# Rattus norvegicus Cdk7 – Cyclin-dependent kinase 7 [P51952]

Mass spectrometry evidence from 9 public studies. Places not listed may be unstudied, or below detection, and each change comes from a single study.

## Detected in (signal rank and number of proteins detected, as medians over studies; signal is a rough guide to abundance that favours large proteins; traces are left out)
spermatocytes; rank 1300 of 4300 (1 study)
spermatids; rank 1500 of 4200 (1 study)
testis; rank 1800 of 5600 (1 study)
Sertoli cells; rank 1700 of 4400 (1 study)
astrocytes; rank 1700 of 3700 (1 study)
cultured neuronal cells; rank 3000 of 6300 (1 study)
thymus; rank 2600 of 3800 (1 study)
heart primordium; rank 3600 of 7200 (1 study)
INS-1E cells; rank 4500 of 10000 (1 study)
primitive heart tube; rank 4300 of 7100 (1 study)
lung; rank 4500 of 7600 (2 studies, 2600 to 6400)

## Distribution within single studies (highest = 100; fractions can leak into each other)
testis 100, lung 54, kidney 30
fractions of INS-1E cells: nucleus 100, cytoplasm 90, whole 57, membranes 46

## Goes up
Tbx18 transduction vs GFP transduction — neonatal rat ventricular myocytes in culture — 1.3-fold (n=5)

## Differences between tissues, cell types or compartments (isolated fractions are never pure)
nucleus vs total lysate — Rattus norvegicus INS-1E cells — 1.7-fold higher (n=3)
testis vs kidney — Rattus norvegicus — 3.4-fold higher (n=4)